**Proteome of human fibroblasts cultured from lung cancer brain metastases [1-551 of 8830]**

Fibroblast-like cells were isolated from surgically resected brain metastases of lung cancer and cultured at low passage in serum-containing medium. Such cancer-associated fibroblasts are part of the stroma around metastases, even though fibroblasts are scarce in normal brain tissue. Whole-cell lysates were analysed by label-free data-independent acquisition mass spectrometry.

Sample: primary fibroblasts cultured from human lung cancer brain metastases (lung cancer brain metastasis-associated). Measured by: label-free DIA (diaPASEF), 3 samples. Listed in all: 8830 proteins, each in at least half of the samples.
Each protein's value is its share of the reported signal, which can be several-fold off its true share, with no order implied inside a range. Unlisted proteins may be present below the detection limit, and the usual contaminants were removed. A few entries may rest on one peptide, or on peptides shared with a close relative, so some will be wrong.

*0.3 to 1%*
Gene	Name
ACTB	Actin, cytoplasmic 1
ACTG1	Actin, cytoplasmic 2
ACTN1	Alpha-actinin-1
ANXA2	Annexin A2
ANXA5	Annexin A5
CTSD	Cathepsin D
EEF1A1	Elongation factor 1-alpha 1
ENO1	Alpha-enolase
FLNA	Filamin-A
GAPDH	Glyceraldehyde-3-phosphate dehydrogenase
H4C1	Histone H4
HSPA8	Heat shock cognate 71 kDa protein
LDHA	L-lactate dehydrogenase A chain
LDHB	L-lactate dehydrogenase B chain
PGAM1	Phosphoglycerate mutase 1
PKM	Pyruvate kinase PKM
PPIA	Peptidyl-prolyl cis-trans isomerase A
TAGLN	Transgelin
TKT	Transketolase
TUBA1B	Tubulin alpha-1B chain
TUBB	Tubulin beta chain
TUBB4B	Tubulin beta-4B chain
VIM	Vimentin
YWHAB	14-3-3 protein beta/alpha

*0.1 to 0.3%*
Gene	Description
ACTA2	Actin, aortic smooth muscle
ACTBL2	Beta-actin-like protein 2
ACTN4	Alpha-actinin-4
AHNAK	Neuroblast differentiation-associated protein AHNAK
AHNAK2	Protein AHNAK2
AKR1B1	Aldo-keto reductase family 1 member B1
AKR1C1	Aldo-keto reductase family 1 member C1
ALDOA	Fructose-bisphosphate aldolase A
ANXA1	Annexin A1
ANXA6	Annexin A6
ARF3	ADP-ribosylation factor 3
ARF4	ADP-ribosylation factor 4
ARHGDIA	Rho GDP-dissociation inhibitor 1
ARPC4	Actin-related protein 2/3 complex subunit 4
ATP5F1A	ATP synthase F(1) complex subunit alpha, mitochondrial
ATP5F1B	ATP synthase F(1) complex subunit beta, mitochondrial
BASP1	Brain acid soluble protein 1
CALD1	Caldesmon
CALM1/CALM2/CALM3	Calmodulin-1
CALR	Calreticulin
CAP1	Adenylyl cyclase-associated protein 1
CAPZA1	F-actin-capping protein subunit alpha-1
CAV1	Caveolin-1
CAVIN1	Caveolae-associated protein 1
CD63	CD63 antigen
CDC42	Cell division control protein 42 homolog
CFL1	Cofilin-1
CLTC	Clathrin heavy chain 1
COMT	Catechol O-methyltransferase
CS	Citrate synthase, mitochondrial
CSTB	Cystatin-B
CTSB	Cathepsin B
CYB5R3	NADH-cytochrome b5 reductase 3
DPYSL2	Dihydropyrimidinase-related protein 2
DSTN	Destrin
EEF1G	Elongation factor 1-gamma
EEF2	Elongation factor 2
EHD3	EH domain-containing protein 3
EPHX1	Epoxide hydrolase 1
FASN	Fatty acid synthase
FKBP10	Peptidyl-prolyl cis-trans isomerase FKBP10
FLNC	Filamin-C
FN1	Fibronectin
G6PD	Glucose-6-phosphate 1-dehydrogenase
GBA1	Lysosomal acid glucosylceramidase
GNG12	Guanine nucleotide-binding protein G(I)/G(S)/G(O) subunit gamma-12
GPI	Glucose-6-phosphate isomerase
GPNMB	Transmembrane glycoprotein NMB
GSTO1	Glutathione S-transferase omega-1
GSTP1	Glutathione S-transferase P
H1-3	Histone H1.3
H1-5	Histone H1.5
H2AC11/H2AC12/H2AC14/…	Histone H2A type 1
H2BC12/H2BC12L/H2BC5/…	Histone H2B type 1-K
H3-3A	Histone H3.3
HNRNPA2B1	Heterogeneous nuclear ribonucleoproteins A2/B1
HNRNPC	Heterogeneous nuclear ribonucleoproteins C1/C2
HNRNPK	Heterogeneous nuclear ribonucleoprotein K
HSP90AA1	Heat shock protein HSP 90-alpha
HSP90AB1	Heat shock protein HSP 90-beta
HSP90B1	Endoplasmin
HSPA1A/HSPA1B	Heat shock 70 kDa protein 1A
HSPA2	Heat shock-related 70 kDa protein 2
HSPA5	Endoplasmic reticulum chaperone BiP
HSPB1	Heat shock protein beta-1
HTRA1	Serine protease HTRA1
KPNB1	Importin subunit beta-1
LAMP1	Lysosome-associated membrane glycoprotein 1
LAMP2	Lysosome-associated membrane glycoprotein 2
LASP1	LIM and SH3 domain protein 1
LGALS1	Galectin-1
LMNA	Prelamin-A/C
MAP4	Microtubule-associated protein 4
MARCKS	Myristoylated alanine-rich C-kinase substrate
MDH1	Malate dehydrogenase, cytoplasmic
MDH2	Malate dehydrogenase, mitochondrial
MIF	Macrophage migration inhibitory factor
MSN	Moesin
MVP	Major vault protein
MYH10	Myosin-10
MYH9	Myosin-9
MYL12A	Myosin regulatory light chain 12A
MYL6	Myosin light polypeptide 6
MYL6B	Myosin light chain 6B
MYOF	Myoferlin
NME2	Nucleoside diphosphate kinase B
NQO1	NAD(P)H dehydrogenase [quinone] 1
NT5E	5'-nucleotidase
P4HB	Protein disulfide-isomerase
PARK7	Parkinson disease protein 7
PCBP1	Poly(rC)-binding protein 1
PDIA3	Protein disulfide-isomerase A3
PDIA6	Protein disulfide-isomerase A6
PDLIM1	PDZ and LIM domain protein 1
PEBP1	Phosphatidylethanolamine-binding protein 1
PFN1	Profilin-1
PGD	6-phosphogluconate dehydrogenase, decarboxylating
PGK1	Phosphoglycerate kinase 1
PHPT1	14 kDa phosphohistidine phosphatase
PLS3	Plastin-3
POTEI	POTE ankyrin domain family member I
PPIB	Peptidyl-prolyl cis-trans isomerase B
PRDX1	Peroxiredoxin-1
PRDX2	Peroxiredoxin-2
PRDX3	Thioredoxin-dependent peroxide reductase, mitochondrial
PRDX5	Peroxiredoxin-5, mitochondrial
PRDX6	Peroxiredoxin-6
PSAP	Prosaposin
RAB1B	Ras-related protein Rab-1B
RAB7A	Ras-related protein Rab-7a
RDX	Radixin
RPL4	Large ribosomal subunit protein uL4
RPLP0	Large ribosomal subunit protein uL10
RPN1	Dolichyl-diphosphooligosaccharide--protein glycosyltransferase subunit 1
RPS12	Small ribosomal subunit protein eS12
RPS14	Small ribosomal subunit protein uS11
RPS16	Small ribosomal subunit protein uS9
RPS18	Small ribosomal subunit protein uS13
RPS27A	Ubiquitin-ribosomal protein eS31 fusion protein
RPS4X	Small ribosomal subunit protein eS4, X isoform
RPS5	Small ribosomal subunit protein uS7
RPS7	Small ribosomal subunit protein eS7
RPS9	Small ribosomal subunit protein uS4
RPSA	Small ribosomal subunit protein uS2
RTN4	Reticulon-4
S100A11	Protein S100-A11
SCARB2	Lysosome membrane protein 2
SERPINH1	Serpin H1
SLC25A3	Solute carrier family 25 member 3
SLC25A5	ADP/ATP translocase 2
SOD2	Superoxide dismutase [Mn], mitochondrial
TAGLN2	Transgelin-2
TLN1	Talin-1
TPI1	Triosephosphate isomerase
TPM1	Tropomyosin alpha-1 chain
TPM2	Tropomyosin beta chain
TPM3	Tropomyosin alpha-3 chain
TUBB2A	Tubulin beta-2A chain
TUBB6	Tubulin beta-6 chain
TXN	Thioredoxin
TXNRD1	Thioredoxin reductase 1, cytoplasmic
UBA1	Ubiquitin-like modifier-activating enzyme 1
VAT1	Synaptic vesicle membrane protein VAT-1 homolog
VCL	Vinculin
VCP	Transitional endoplasmic reticulum ATPase
YWHAE	14-3-3 protein epsilon
YWHAQ	14-3-3 protein theta
YWHAZ	14-3-3 protein zeta/delta

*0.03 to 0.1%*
Gene	Name
AARS1	Alanine--tRNA ligase, cytoplasmic
ABCB6	ATP-binding cassette sub-family B member 6
ACAA1	3-ketoacyl-CoA thiolase, peroxisomal
ACAT1	Acetyl-CoA acetyltransferase, mitochondrial
ACAT2	Acetyl-CoA acetyltransferase, cytosolic
ACLY	ATP-citrate synthase
ACO1	Cytoplasmic aconitate hydratase
ACTR1A	Alpha-centractin
ACTR3	Actin-related protein 3
ADH5	Alcohol dehydrogenase class-3
AHCY	Adenosylhomocysteinase
AIFM1	Apoptosis-inducing factor 1, mitochondrial
AKAP12	A-kinase anchor protein 12
AKR1A1	Aldo-keto reductase family 1 member A1
AKR1C2	Aldo-keto reductase family 1 member C2
ALCAM	CD166 antigen
ALDH9A1	4-trimethylaminobutyraldehyde dehydrogenase
ANP32A	Acidic leucine-rich nuclear phosphoprotein 32 family member A
ANXA11	Annexin A11
ANXA4	Annexin A4
AP2A1	AP-2 complex subunit alpha-1
AP2B1	AP-2 complex subunit beta
APEH	Acylamino-acid-releasing enzyme
APOL2	Apolipoprotein L2
APRT	Adenine phosphoribosyltransferase
ARCN1	Coatomer subunit delta
ARF6	ADP-ribosylation factor 6
ARHGAP1	Rho GTPase-activating protein 1
ARL6IP5	PRA1 family protein 3
ARPC1B	Actin-related protein 2/3 complex subunit 1B
ARPC2	Actin-related protein 2/3 complex subunit 2
ARPC3	Actin-related protein 2/3 complex subunit 3
ASAH1	Acid ceramidase
ASPH	Aspartyl/asparaginyl beta-hydroxylase
ASS1	Argininosuccinate synthase
ATIC	Bifunctional purine biosynthesis protein ATIC
ATP1A1	Sodium/potassium-transporting ATPase subunit alpha-1
ATP1A2	Sodium/potassium-transporting ATPase subunit alpha-2
ATP1B3	Sodium/potassium-transporting ATPase subunit beta-3
ATP2A2	Sarcoplasmic/endoplasmic reticulum calcium ATPase 2
ATP5F1C	ATP synthase F(1) complex subunit gamma, mitochondrial
ATP5MF	ATP synthase F(0) complex subunit f, mitochondrial
ATP5MG	ATP synthase F(0) complex subunit g, mitochondrial
ATP5PB	ATP synthase peripheral stalk subunit b, mitochondrial
ATP5PD	ATP synthase peripheral stalk subunit d, mitochondrial
ATP5PO	ATP synthase peripheral stalk subunit OSCP, mitochondrial
ATP6V0D1	V-type proton ATPase subunit d 1
ATP6V1A	V-type proton ATPase catalytic subunit A
ATP6V1B2	V-type proton ATPase subunit B, brain isoform
ATP6V1C1	V-type proton ATPase subunit C 1
ATP6V1E1	V-type proton ATPase subunit E 1
ATP6V1G1	V-type proton ATPase subunit G 1
ATP6V1G2	V-type proton ATPase subunit G 2
ATP6V1H	V-type proton ATPase subunit H
B2M	Beta-2-microglobulin
BAX	Apoptosis regulator BAX
BCL2L13	Bcl-2-like protein 13
BLVRB	Flavin reductase (NADPH)
BST1	ADP-ribosyl cyclase/cyclic ADP-ribose hydrolase 2
C1orf198	Uncharacterized protein C1orf198
CAD	Multifunctional protein CAD
CALU	Calumenin
CAMK2D	Calcium/calmodulin-dependent protein kinase type II subunit delta
CAND1	Cullin-associated NEDD8-dissociated protein 1
CANX	Calnexin
CAPN2	Calpain-2 catalytic subunit
CAPNS1	Calpain small subunit 1
CAPZB	F-actin-capping protein subunit beta
CAVIN2	Caveolae-associated protein 2
CAVIN3	Caveolae-associated protein 3
CBR1	Carbonyl reductase [NADPH] 1
CCT2	T-complex protein 1 subunit beta
CCT3	T-complex protein 1 subunit gamma
CCT4	T-complex protein 1 subunit delta
CCT5	T-complex protein 1 subunit epsilon
CCT6A	T-complex protein 1 subunit zeta
CCT7	T-complex protein 1 subunit eta
CCT8	T-complex protein 1 subunit theta
CD151	CD151 antigen
CD44	CD44 antigen
CD59	CD59 glycoprotein
CD81	CD81 antigen
CKAP4	Cytoskeleton-associated protein 4
CLIC1	Chloride intracellular channel protein 1
CLIC4	Chloride intracellular channel protein 4
CNDP2	Cytosolic non-specific dipeptidase
CNN2	Calponin-2
CNN3	Calponin-3
COL1A1	Collagen alpha-1(I) chain
COL1A2	Collagen alpha-2(I) chain
COL2A1	Collagen alpha-1(II) chain
COPA	Coatomer subunit alpha
COPB1	Coatomer subunit beta
COPG2	Coatomer subunit gamma-2
COPZ1	Coatomer subunit zeta-1
CORO1C	Coronin-1C
CRYAB	Alpha-crystallin B chain
CRYZ	Quinone oxidoreductase
CSRP1	Cysteine and glycine-rich protein 1
CTTN	Src substrate cortactin
CUTA	Protein CutA
DARS1	Aspartate--tRNA ligase, cytoplasmic
DDOST	Dolichyl-diphosphooligosaccharide--protein glycosyltransferase 48 kDa subunit
DDT	D-dopachrome decarboxylase
DDX1	ATP-dependent RNA helicase DDX1
DDX39B	Spliceosome RNA helicase DDX39B
DDX3X	ATP-dependent RNA helicase DDX3X
DDX3Y	ATP-dependent RNA helicase DDX3Y
DDX5	Probable ATP-dependent RNA helicase DDX5
DHX9	ATP-dependent RNA helicase A
DLD	Dihydrolipoyl dehydrogenase, mitochondrial
DYNC1H1	Cytoplasmic dynein 1 heavy chain 1
ECHS1	Enoyl-CoA hydratase, mitochondrial
EEF1D	Elongation factor 1-delta
EHD2	EH domain-containing protein 2
EIF3A	Eukaryotic translation initiation factor 3 subunit A
EIF4A2	Eukaryotic initiation factor 4A-II
EIF5A	Eukaryotic translation initiation factor 5A-1
ENO2	Gamma-enolase
EPB41L2	Band 4.1-like protein 2
EPRS1	Bifunctional glutamate/proline--tRNA ligase
ERP29	Endoplasmic reticulum resident protein 29
ESD	S-formylglutathione hydrolase
ESYT1	Extended synaptotagmin-1
ETFA	Electron transfer flavoprotein subunit alpha, mitochondrial
FABP3	Fatty acid-binding protein, heart
FAM117A	Protein FAM117A
FARSA	Phenylalanine--tRNA ligase alpha subunit
FERMT2	Fermitin family homolog 2
FHL1	Four and a half LIM domains protein 1
FHL2	Four and a half LIM domains protein 2
FLNB	Filamin-B
FSCN1	Fascin
FTH1	Ferritin heavy chain
FTL	Ferritin light chain
GANAB	Neutral alpha-glucosidase AB
GARS1	Glycine--tRNA ligase
GBE1	1,4-alpha-glucan-branching enzyme
GDI1	Rab GDP dissociation inhibitor alpha
GDI2	Rab GDP dissociation inhibitor beta
GET3	ATPase GET3
GLO1	Lactoylglutathione lyase
GLS	Glutaminase kidney isoform, mitochondrial
GLUD1	Glutamate dehydrogenase 1, mitochondrial
GNAI2	Guanine nucleotide-binding protein G(i) subunit alpha-2
GNB1	Guanine nucleotide-binding protein G(I)/G(S)/G(T) subunit beta-1
GNB2	Guanine nucleotide-binding protein G(I)/G(S)/G(T) subunit beta-2
GNS	N-acetylglucosamine-6-sulfatase
GOLGA8S/GOLGA8F/GOLGA8G	Golgin subfamily A member 8S
GOT2	Aspartate aminotransferase, mitochondrial
GSN	Gelsolin
GSTM3	Glutathione S-transferase Mu 3
HADHA	Trifunctional enzyme subunit alpha, mitochondrial
HADHB	Trifunctional enzyme subunit beta, mitochondrial
HEXB	Beta-hexosaminidase subunit beta
HK1	Hexokinase-1
HLA-B	HLA class I histocompatibility antigen, B alpha chain
HM13	Signal peptide peptidase
HNRNPA1	Heterogeneous nuclear ribonucleoprotein A1
HNRNPD	Heterogeneous nuclear ribonucleoprotein D0
HNRNPH1	Heterogeneous nuclear ribonucleoprotein H
HNRNPM	Heterogeneous nuclear ribonucleoprotein M
HNRNPU	Heterogeneous nuclear ribonucleoprotein U
HSD17B10	3-hydroxyacyl-CoA dehydrogenase type-2
HSD17B12	Very-long-chain 3-oxoacyl-CoA reductase
HSD17B4	Peroxisomal multifunctional enzyme type 2
HSP90AA4P	Putative heat shock protein HSP 90-alpha A4
HSPA4	Heat shock 70 kDa protein 4
HSPA9	Stress-70 protein, mitochondrial
HSPB6	Heat shock protein beta-6
HSPD1	60 kDa heat shock protein, mitochondrial
HSPE1	10 kDa heat shock protein, mitochondrial
HYOU1	Hypoxia up-regulated protein 1
IARS1	Isoleucine--tRNA ligase, cytoplasmic
ICAM1	Intercellular adhesion molecule 1
IFITM3	Interferon-induced transmembrane protein 3
ILF3	Interleukin enhancer-binding factor 3
ILK	Scaffold protein ILK
IMMT	MICOS complex subunit MIC60
IPO5	Importin-5
IPO9	Importin-9
IQGAP1	Ras GTPase-activating-like protein IQGAP1
ISYNA1	Inositol-3-phosphate synthase 1
ITGB1	Integrin beta-1
ITM2B	Integral membrane protein 2B
LAMTOR3	Ragulator complex protein LAMTOR3
LAP3	Cytosol aminopeptidase
LGALS3	Galectin-3
LMNB1	Lamin-B1
LMO7	LIM domain only protein 7
LPP	Lipoma-preferred partner
LRRC59	Leucine-rich repeat-containing protein 59
MAP1B	Microtubule-associated protein 1B
MAPK1	Mitogen-activated protein kinase 1
MARS1	Methionine--tRNA ligase, cytoplasmic
MATR3	Matrin-3
MGLL	Monoglyceride lipase
MGST1	Microsomal glutathione S-transferase 1
MGST3	Glutathione S-transferase 3, mitochondrial
MOGS	Mannosyl-oligosaccharide glucosidase
MT-CO2	Cytochrome c oxidase subunit 2
MYADM	Myeloid-associated differentiation marker
MYO1C	Unconventional myosin-Ic
MYO1D	Unconventional myosin-Id
NAGK	N-acetyl-D-glucosamine kinase
NAP1L1	Nucleosome assembly protein 1-like 1
NAPA	Alpha-soluble NSF attachment protein
NARS1	Asparagine--tRNA ligase, cytoplasmic
NIBAN2	Protein Niban 2
NME1	Nucleoside diphosphate kinase A
NPC2	NPC intracellular cholesterol transporter 2
NPEPPS	Puromycin-sensitive aminopeptidase
NPM1	Nucleophosmin
OCIAD1	OCIA domain-containing protein 1
PABPC1	Polyadenylate-binding protein 1
PAFAH1B2	Platelet-activating factor acetylhydrolase IB subunit alpha2
PALLD	Palladin
PCBP2	Poly(rC)-binding protein 2
PCYOX1	Prenylcysteine oxidase 1
PDIA4	Protein disulfide-isomerase A4
PDLIM5	PDZ and LIM domain protein 5
PDLIM7	PDZ and LIM domain protein 7
PEPD	Xaa-Pro dipeptidase
PFKP	ATP-dependent 6-phosphofructokinase, platelet type
PGK2	Phosphoglycerate kinase 2
PGLS	6-phosphogluconolactonase
PHB1	Prohibitin 1
PHB2	Prohibitin-2
PHGDH	D-3-phosphoglycerate dehydrogenase
PLBD2	Putative phospholipase B-like 2
PLD3	5'-3' exonuclease PLD3
PLEC	Plectin
PLIN3	Perilipin-3
POTEF	POTE ankyrin domain family member F
PPA1	Inorganic pyrophosphatase
PPP1CA	Serine/threonine-protein phosphatase PP1-alpha catalytic subunit
PPP2R1A	Serine/threonine-protein phosphatase 2A 65 kDa regulatory subunit A alpha isoform
PRDX4	Peroxiredoxin-4
PRKCSH	Glucosidase 2 subunit beta
PSAT1	Phosphoserine aminotransferase
PSMA1	Proteasome subunit alpha type-1
PSMA3	Proteasome subunit alpha type-3
PSMA4	Proteasome subunit alpha type-4
PSMA5	Proteasome subunit alpha type-5
PSMA6	Proteasome subunit alpha type-6
PSMB2	Proteasome subunit beta type-2
PSMC3	26S proteasome regulatory subunit 6A
PSMC6	26S proteasome regulatory subunit 10B
PSME1	Proteasome activator complex subunit 1
PTBP1	Polypyrimidine tract-binding protein 1
PYGB	Glycogen phosphorylase, brain form
PYGM	Glycogen phosphorylase, muscle form
QARS1	Glutamine--tRNA ligase
QPRT	Nicotinate-nucleotide pyrophosphorylase [carboxylating]
RAB10	Ras-related protein Rab-10
RAB11A	Ras-related protein Rab-11A
RAB2A	Ras-related protein Rab-2A
RAB33B	Ras-related protein Rab-33B
RAB5C	Ras-related protein Rab-5C
RAC1	Ras-related C3 botulinum toxin substrate 1
RACK1	Small ribosomal subunit protein RACK1
RAD23B	UV excision repair protein RAD23 homolog B
RAN	GTP-binding nuclear protein Ran
RAP1B	Ras-related protein Rap-1b
RARS1	Arginine--tRNA ligase, cytoplasmic
RBMX	RNA-binding motif protein, X chromosome
RCN1	Reticulocalbin-1
RHOA	Transforming protein RhoA
RHOC	Rho-related GTP-binding protein RhoC
RNH1	Ribonuclease inhibitor
RPL10	Large ribosomal subunit protein uL16
RPL10A	Large ribosomal subunit protein uL1
RPL11	Large ribosomal subunit protein uL5
RPL12	Large ribosomal subunit protein uL11
RPL13A	Large ribosomal subunit protein uL13
RPL14	Large ribosomal subunit protein eL14
RPL17	Large ribosomal subunit protein uL22
RPL18	Large ribosomal subunit protein eL18
RPL18A	Large ribosomal subunit protein eL20
RPL21	Large ribosomal subunit protein eL21
RPL22	Large ribosomal subunit protein eL22
RPL23	Large ribosomal subunit protein uL14
RPL23A	Large ribosomal subunit protein uL23
RPL24	Large ribosomal subunit protein eL24
RPL27A	Large ribosomal subunit protein uL15
RPL28	Large ribosomal subunit protein eL28
RPL29	Large ribosomal subunit protein eL29
RPL3	Large ribosomal subunit protein uL3
RPL30	Large ribosomal subunit protein eL30
RPL31	Large ribosomal subunit protein eL31
RPL35	Large ribosomal subunit protein uL29
RPL35A	Large ribosomal subunit protein eL33
RPL5	Large ribosomal subunit protein uL18
RPL6	Large ribosomal subunit protein eL6
RPL7	Large ribosomal subunit protein uL30
RPL7A	Large ribosomal subunit protein eL8
RPL8	Large ribosomal subunit protein uL2
RPL9	Large ribosomal subunit protein uL6
RPLP1	Large ribosomal subunit protein P1
RPLP2	Large ribosomal subunit protein P2
RPN2	Dolichyl-diphosphooligosaccharide--protein glycosyltransferase subunit 2
RPS10	Small ribosomal subunit protein eS10
RPS13	Small ribosomal subunit protein uS15
RPS15	Small ribosomal subunit protein uS19
RPS17	Small ribosomal subunit protein eS17
RPS19	Small ribosomal subunit protein eS19
RPS2	Small ribosomal subunit protein uS5
RPS20	Small ribosomal subunit protein uS10
RPS23	Small ribosomal subunit protein uS12
RPS25	Small ribosomal subunit protein eS25
RPS26	Small ribosomal subunit protein eS26
RPS28	Small ribosomal subunit protein eS28
RPS3	Small ribosomal subunit protein uS3
RPS3A	Small ribosomal subunit protein eS1
RPS6	Small ribosomal subunit protein eS6
RPS8	Small ribosomal subunit protein eS8
RRBP1	Ribosome-binding protein 1
RSU1	Ras suppressor protein 1
S100A4	Protein S100-A4
S100A6	Protein S100-A6
SARS1	Serine--tRNA ligase, cytoplasmic
SDCBP	Syntenin-1
SEC22B	Vesicle-trafficking protein SEC22b
SEC23A	Protein transport protein Sec23A
SEPTIN11	Septin-11
SEPTIN2	Septin-2
SEPTIN7	Septin-7
SERPINB6	Serpin B6
SH3BGRL	Adapter SH3BGRL
SLC25A1	Tricarboxylate transport protein, mitochondrial
SLC25A6	ADP/ATP translocase 3
SLC3A2	Amino acid transporter heavy chain SLC3A2
SND1	Staphylococcal nuclease domain-containing protein 1
SNRPD3	Small nuclear ribonucleoprotein Sm D3
SOD1	Superoxide dismutase [Cu-Zn]
SPTAN1	Spectrin alpha chain, non-erythrocytic 1
SPTBN1	Spectrin beta chain, non-erythrocytic 1
SQOR	Sulfide:quinone oxidoreductase, mitochondrial
ST13	Hsc70-interacting protein
STAT1	Signal transducer and activator of transcription 1-alpha/beta
STIP1	Stress-induced-phosphoprotein 1
STOM	Stomatin
STOML2	Stomatin-like protein 2, mitochondrial
SURF4	Surfeit locus protein 4
SYNCRIP	Heterogeneous nuclear ribonucleoprotein Q
TALDO1	Transaldolase
TCIRG1	V-type proton ATPase 116 kDa subunit a 3
TCP1	T-complex protein 1 subunit alpha
TECR	Very-long-chain enoyl-CoA reductase
TMED10	Transmembrane emp24 domain-containing protein 10
TOM1	Target of Myb1 membrane trafficking protein
TOMM22	Mitochondrial import receptor subunit TOM22 homolog
TPD52L2	Tumor protein D54
TPM4	Tropomyosin alpha-4 chain
TRAP1	Heat shock protein 75 kDa, mitochondrial
TSPO	Translocator protein
TUBA4A	Tubulin alpha-4A chain
TUFM	Elongation factor Tu, mitochondrial
TXNDC5	Thioredoxin domain-containing protein 5
UBE2L3	Ubiquitin-conjugating enzyme E2 L3
UBE2N	Ubiquitin-conjugating enzyme E2 N
UCHL1	Ubiquitin carboxyl-terminal hydrolase isozyme L1
UGDH	UDP-glucose 6-dehydrogenase
UQCRC2	Cytochrome b-c1 complex subunit 2, mitochondrial
USP14	Ubiquitin carboxyl-terminal hydrolase 14
USP5	Ubiquitin carboxyl-terminal hydrolase 5
VAMP3	Vesicle-associated membrane protein 3
VAPA	Vesicle-associated membrane protein-associated protein A
VDAC1	Non-selective voltage-gated ion channel VDAC1
VDAC2	Non-selective voltage-gated ion channel VDAC2
VDAC3	Non-selective voltage-gated ion channel VDAC3
WARS1	Tryptophan--tRNA ligase, cytoplasmic
WDR1	WD repeat-containing protein 1
XRCC6	X-ray repair cross-complementing protein 6
YARS1	Tyrosine--tRNA ligase, cytoplasmic
YBX1	Y-box-binding protein 1
YWHAG	14-3-3 protein gamma
YWHAH	14-3-3 protein eta
ZYX	Zyxin

The epithelial keratin KRT7 is the most abundant protein, ahead of vimentin, so these cultures are likely less purely fibroblast than the name suggests. Along with cytoskeletal and glycolytic proteins, smooth muscle actin (ACTA2), transgelin and caldesmon rank high, a contractile signature seen in activated myofibroblast-like cancer-associated fibroblasts. Lysosomal proteins such as cathepsin D, LAMP2, CD63 and GPNMB also rank high, which fits the senescence-like state described for these cells.